rimO (Ribosomal protein uS12 methylthiotransferase RimO) in Pseudomonas aeruginosa

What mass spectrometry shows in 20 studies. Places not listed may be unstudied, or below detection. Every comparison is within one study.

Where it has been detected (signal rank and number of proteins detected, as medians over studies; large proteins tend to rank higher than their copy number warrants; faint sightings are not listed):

* cultured cells (Pseudomonas aeruginosa with Pseudomonas phage phiKZ) — #580 of 3000 (2 studies, 560 to 600)
* cultured cells (Pseudomonas aeruginosa with Pseudomonas phage WCHPA-P1) — #720 of 3400 (1 study)
* cultured cells — #1000 of 2800 (14 studies, middle half 640 to 1300)
* intracellular in epithelial cells (Pseudomonas aeruginosa with Homo sapiens) — #1800 of 4200 (1 study)

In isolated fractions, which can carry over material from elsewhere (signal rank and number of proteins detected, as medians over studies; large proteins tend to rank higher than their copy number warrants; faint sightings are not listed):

* cultured cells, soluble fraction — #460 of 2200 (1 study)

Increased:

* nutrient-replete growth vs 48 h nitrogen starvation [Pseudomonas aeruginosa UCBPP-PA14 cells in MOPS minimal medium]: 3.1-fold (n=4)

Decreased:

* 10 µM calprotectin vs untreated [Pseudomonas aeruginosa PA14 cells grown in metal-replete chemically defined medium]: 1.9-fold (n=5)
* 6 h vs 1 h of growth [Pseudomonas aeruginosa PA14 liquid cultures]: 2.3-fold (n=4)
* 10 h vs 1 h of growth [Pseudomonas aeruginosa PA14 liquid cultures]: 2.8-fold (n=4)

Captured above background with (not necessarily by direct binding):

* heme probe IW02 vs DMSO [probe-labelled, biotin-enriched proteins from Pseudomonas aeruginosa PAO1 cells]: 4-fold (n=4)
* heme probe IW28 vs DMSO [probe-labelled, biotin-enriched proteins from Pseudomonas aeruginosa PAO1 cells]: 2.8-fold (n=4)